# ytxG (UPF0478 protein YtxG) in Bacillus subtilis

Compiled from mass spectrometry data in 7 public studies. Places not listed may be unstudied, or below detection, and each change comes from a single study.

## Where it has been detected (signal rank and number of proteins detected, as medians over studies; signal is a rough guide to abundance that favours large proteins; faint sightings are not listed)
- pellicle biofilm — no. 420 of 2500 (1 study)
- cultured cells — no. 530 of 1700 (5 studies, 440 to 1000)
- spores — no. 690 of 1300 (1 study)

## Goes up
- Bacillus subtilis PY79 wild-type cells; 3% ethanol (60 min) vs untreated: 3.6-fold (n=3)
- Bacillus subtilis PY79 cells with clean deletion of rsbRA-rsbS and all other stressosome components; 3% ethanol (60 min) vs untreated, in stressosome deletion strain: 1.7-fold (n=3)
- Bacillus subtilis PY79 cells with stop codons in rsbRA and rsbS and deletion of other stressosome components; 3% ethanol (60 min) vs untreated, in rsbRA/rsbS stop-codon strain: 10-fold (n=3)
- Bacillus subtilis cultures grown in LB medium at 37 °C; 15 min at 54 °C vs before heat shock, wild type: 2-fold (n=3)
- Bacillus subtilis cultures grown in LB medium at 37 °C; 30 min at 54 °C vs before heat shock, wild type: 2.2-fold (n=3)
- Bacillus subtilis cultures grown in LB medium at 37 °C; 60 min at 54 °C vs before heat shock, wild type: 1.9-fold (n=3)
- Bacillus subtilis 168 cells grown in LB; transition phase vs late exponential phase, wild type: 2.1-fold (n=4)
- Bacillus subtilis 168 cells grown in LB; transition phase vs late exponential phase, ymcA deletion: 1.8-fold (n=4)
- Bacillus subtilis 168 cells grown in LB; transition phase vs late exponential phase, (p)ppGpp0 mutant: 2.5-fold (n=4)
- Bacillus subtilis 168 cells grown in LB; transition phase vs late exponential phase, (p)ppGpp0 ymcA double mutant: 3-fold (n=4)

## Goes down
- Bacillus subtilis PY79 cells with clean deletion of rsbRA-rsbS and all other stressosome components vs Bacillus subtilis PY79 wild-type cells; stressosome component deletion vs wild type, untreated: 1.9-fold (n=3)
- Bacillus subtilis PY79 cells with stop codons in rsbRA and rsbS and deletion of other stressosome components vs Bacillus subtilis PY79 wild-type cells; rsbRA and rsbS stop codons with other stressosome component deletions vs wild type, untreated: 2.2-fold (n=3)
- Bacillus subtilis 168 cells grown in LB; ymcA deletion vs (p)ppGpp0 parent, late exponential phase: 1.8-fold (n=4)
- pellicle biofilm of Bacillus subtilis NCIB 3610; 20 h vs 8 h of biofilm growth: 3.9-fold (n=3)